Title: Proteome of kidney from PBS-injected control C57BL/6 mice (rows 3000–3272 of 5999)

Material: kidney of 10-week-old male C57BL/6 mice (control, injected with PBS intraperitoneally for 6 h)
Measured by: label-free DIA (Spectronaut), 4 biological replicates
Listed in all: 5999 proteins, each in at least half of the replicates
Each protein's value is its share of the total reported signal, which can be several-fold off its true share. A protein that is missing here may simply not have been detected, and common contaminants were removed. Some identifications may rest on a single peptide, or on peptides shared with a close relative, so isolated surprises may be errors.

Tmem119: 17 ppm; Pfdn5: 17 ppm; Ptbp2: 17 ppm; Abhd12: 17 ppm; Ptpra: 17 ppm; Atp6v0d2: 17 ppm; Cdc5l: 17 ppm; Parp1: 17 ppm; Ktn1: 17 ppm; Slc30a1: 17 ppm; Ig lambda-1 chain C region (P01843): 17 ppm; Pspc1: 17 ppm; Elac2: 17 ppm; Stx5: 17 ppm; Sccpdh: 17 ppm; Prrc2c: 17 ppm; Slc25a36: 17 ppm; Txnip: 17 ppm; Pde12: 17 ppm; Fgf12: 17 ppm; Fbxo6: 17 ppm; Wdr82: 17 ppm; Larp4: 17 ppm; Mrpl17: 17 ppm; C1qb: 17 ppm; Tacstd2: 17 ppm; Babam2: 17 ppm.
Anp32e: 17 ppm; Pnkp: 17 ppm; Ada: 17 ppm; Itpr2: 17 ppm; Uba5: 17 ppm; Ubxn7: 17 ppm; Exog: 17 ppm; Mrps24: 17 ppm; Ppp6r1: 17 ppm; Tbc1d10a: 17 ppm; Pex6: 17 ppm; Tm2d3: 17 ppm; Faf1: 17 ppm; Map2k2: 17 ppm; Pank1: 17 ppm; Wls: 17 ppm; Smim12: 17 ppm; Rp2: 17 ppm; Rhag: 17 ppm; Ubl3: 17 ppm; Bcs1l: 17 ppm; Cpb2: 17 ppm; Mrps18a: 17 ppm; Asah2: 17 ppm; Gm11992: 17 ppm; Gga1: 17 ppm; Sema4b: 17 ppm.
Fastkd2: 17 ppm; Srr: 17 ppm; Nagk: 17 ppm; Sphk2: 17 ppm; Sfrp1: 17 ppm; Usp10: 17 ppm; Nsdhl: 17 ppm; Ipo9: 17 ppm; Trappc11: 17 ppm; Oard1: 17 ppm; Klkb1: 17 ppm; Tbcd: 17 ppm; Cmah: 17 ppm; Epb41l1: 17 ppm; Pkp2: 17 ppm; Ogn: 17 ppm; Eny2: 17 ppm; Poglut1: 17 ppm; Pex10: 16 ppm; Fabp4: 16 ppm; F10: 16 ppm; Nudt8: 16 ppm; Kri1: 16 ppm; Lrrc57: 16 ppm; Prpf4: 16 ppm; Atp11c: 16 ppm; C1galt1: 16 ppm.
Mov10: 16 ppm; Ublcp1: 16 ppm; Akap12: 16 ppm; Srrm2: 16 ppm; Armcx5: 16 ppm; Slc35d1: 16 ppm; Wasl: 16 ppm; Adam1a: 16 ppm; Ptdss2: 16 ppm; Lin7a: 16 ppm; Aars2: 16 ppm; Slc12a6: 16 ppm; Pik3c2a: 16 ppm; Naa50: 16 ppm; Myo19: 16 ppm; Pdpr: 16 ppm; Vac14: 16 ppm; Clasp2: 16 ppm; Adcy6: 16 ppm; Hcls1: 16 ppm; Sdsl: 16 ppm; Sntb1: 16 ppm; Nol3: 16 ppm; Colgalt1: 16 ppm; Gtpbp1: 16 ppm; Zpr1: 16 ppm; Itm2b: 16 ppm.
Plxdc2: 16 ppm; Commd7: 16 ppm; Relch: 16 ppm; Fbxl15: 16 ppm; Sdhc: 16 ppm; Reps1: 16 ppm; Nat8f7/Nat8f3: 16 ppm; Aspg: 16 ppm; Vrk3: 16 ppm; Tacc1: 16 ppm; Magt1: 16 ppm; Cyp24a1: 16 ppm; Robo2: 16 ppm; Smox: 16 ppm; F13a1: 16 ppm; Psph: 16 ppm; Pkp4: 16 ppm; Prcp: 16 ppm; Sh3gl1: 16 ppm; Anxa13: 16 ppm; Ccdc6: 16 ppm; Cldn3: 16 ppm; Kdsr: 16 ppm; Mrpl50: 16 ppm; Ipo4: 16 ppm; Akap8: 16 ppm; Psca: 16 ppm.
Fdx2: 16 ppm; Man2b2: 16 ppm; Larp1: 16 ppm; Emd: 16 ppm; Acap2: 16 ppm; Sf3a2: 16 ppm; Mocs2: 16 ppm; Eif2b1: 16 ppm; Hoga1: 16 ppm; Exoc5: 16 ppm; Rock2: 16 ppm; Ik: 16 ppm; Cxadr: 16 ppm; Pus1: 16 ppm; Skic8: 15 ppm; Heatr5b: 15 ppm; Inpp5f: 15 ppm; Bcl2l1: 15 ppm; Cyth3: 15 ppm; Atp2a3: 15 ppm; Rab3gap2: 15 ppm; Pkd2: 15 ppm; Carmil1: 15 ppm; Polr2h: 15 ppm; Ppp1r2: 15 ppm; Serinc1: 15 ppm; Nxf1: 15 ppm.
Rabgap1l: 15 ppm; Serpinf1: 15 ppm; Actr10: 15 ppm; Tk2: 15 ppm; Tap2: 15 ppm; Plcl1: 15 ppm; Asrgl1: 15 ppm; Tmem70: 15 ppm; Pip4k2a: 15 ppm; Atp1b3: 15 ppm; Tmem201: 15 ppm; Coq3: 15 ppm; Tbcel: 15 ppm; Nup88: 15 ppm; Otud4: 15 ppm; Ptpmt1: 15 ppm; Slc26a1: 15 ppm; Mrpl53: 15 ppm; Ubtf: 15 ppm; Mon2: 15 ppm; Gnb4: 15 ppm; Apoc2: 15 ppm; Swi5: 15 ppm; Sec24a: 15 ppm; Pak4: 15 ppm; Cd74: 15 ppm; Washc1: 15 ppm.
Snap47: 15 ppm; Mtpap: 15 ppm; Ppt2: 15 ppm; Ppp1r9b: 15 ppm; B4galt1: 15 ppm; Abr: 15 ppm; Pik3c3: 15 ppm; Ssr4: 15 ppm; Ptrhd1: 15 ppm; Vps4b: 15 ppm; Casp9: 15 ppm; Grb2: 15 ppm; Tmem177: 15 ppm; Rcn3: 15 ppm; Oxr1: 15 ppm; Csnk2a2: 15 ppm; Dctn4: 15 ppm; Lxn: 15 ppm; Pnn: 15 ppm; Nadsyn1: 15 ppm; Dnajb12: 15 ppm; Plau: 15 ppm; Rab4a: 15 ppm; Ascc3: 15 ppm; Dock8: 15 ppm; Rabl6: 15 ppm; Lypla2: 15 ppm.
Brd4: 15 ppm; Ranbp3: 15 ppm; Rab38: 15 ppm; Nelfb: 15 ppm; Abhd10: 15 ppm; Strn4: 15 ppm; Thoc1: 15 ppm; Tysnd1: 15 ppm; Dbn1: 15 ppm; Tapt1: 15 ppm; Dnajc11: 15 ppm; Cyp2s1: 15 ppm; Rnf213: 15 ppm; Sptlc2: 15 ppm; Ptk2b: 15 ppm; Ca4: 15 ppm; Rpa3: 15 ppm; Tmem72: 15 ppm; Tmem167a: 15 ppm; Uros: 15 ppm; Sypl2: 15 ppm; Trappc12: 15 ppm; Nup54: 15 ppm; Zdhhc17: 15 ppm; Tmem230: 14 ppm; Fmnl1: 14 ppm; Fam177a1: 14 ppm.
Ppig: 14 ppm; Epn1: 14 ppm; Abcf3: 14 ppm; Spryd7: 14 ppm; Cnot10: 14 ppm; Dnajc7: 14 ppm; Mapk9: 14 ppm; Bzw2: 14 ppm; Mindy2: 14 ppm; Insr: 14 ppm; Irf3: 14 ppm; Farp2: 14 ppm; Etfrf1: 14 ppm; Sdhaf4: 14 ppm; Galnt1: 14 ppm; Nup35: 14 ppm; Ggh: 14 ppm; S100a1: 14 ppm; Slc4a2: 14 ppm; Mocs3: 14 ppm; Ppme1: 14 ppm; Tmem52b: 14 ppm; Vamp7: 14 ppm; Dcaf11: 14 ppm; Lnpk: 14 ppm; Mios: 14 ppm; Cdk11b: 14 ppm.
Padi2: 14 ppm; Vcam1: 14 ppm; Fbxo3: 14 ppm.